**Ly6g5b (Lymphocyte antigen 6 complex locus protein G5b), Mus musculus**

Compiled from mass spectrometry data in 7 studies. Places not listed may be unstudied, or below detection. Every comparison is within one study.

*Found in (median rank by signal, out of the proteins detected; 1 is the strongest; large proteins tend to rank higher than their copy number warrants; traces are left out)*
- sperm	#1100 of 4200 (3 studies, 480 to 1600)
- cytotoxic T cells	#4000 of 6600 (1 study)
- γδT17 cells	#4200 of 6100 (1 study)

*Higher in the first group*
- hypoxia vs normoxia, wild type — murine T cells — 1.9× (n=4)

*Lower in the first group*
- Usp30 knockout vs wild type, IL-2 maintained — in vitro activated cytotoxic T lymphocytes from mouse, maintained in IL-2 — 2.1× (n=4)
- IL-1β and IL-23 (psoriatic) vs IL-7 alone (homeostatic) — in vitro-expanded IL-17-producing γδ T cells from mouse lymph nodes — 2.2× (n=12)